# Kdo2-Lipid A stimulation for 24 hours versus untreated mouse RAW 264.7 macrophages: fatty acids and eicosanoids

Kdo2-Lipid A is the active, chemically defined core of bacterial lipopolysaccharide and stimulates macrophages through TLR4. RAW 264.7 mouse macrophages were exposed to it for 24 hours and compared with untreated cells collected at the same time. Such stimulation induces cyclooxygenase-2 and prostaglandin synthesis from arachidonic acid.

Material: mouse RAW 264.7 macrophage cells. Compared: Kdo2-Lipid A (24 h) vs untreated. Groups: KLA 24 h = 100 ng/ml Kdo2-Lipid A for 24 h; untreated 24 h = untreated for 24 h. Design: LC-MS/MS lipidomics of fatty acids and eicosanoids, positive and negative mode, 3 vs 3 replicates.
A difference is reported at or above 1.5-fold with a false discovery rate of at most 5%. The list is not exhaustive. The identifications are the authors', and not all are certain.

Of 37 compounds tested, 3 were higher and none lower in “KLA 24 h” than in “untreated 24 h”.

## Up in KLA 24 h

| name | fold | replicates agreeing | q |
| --- | --- | --- | --- |
| 15-deoxy-PGD2 | 100x | 3/3 | 0.0002 |
| 15-deoxy-PGJ2 | 67x | 3/3 | 0.0002 |
| 11-HETE | 6.8x | 3/3 | 0.02 |

Cyclooxygenase products increase: the PGD2 dehydration products 15-deoxy-PGD2 and 15-deoxy-PGJ2, plus 11-HETE.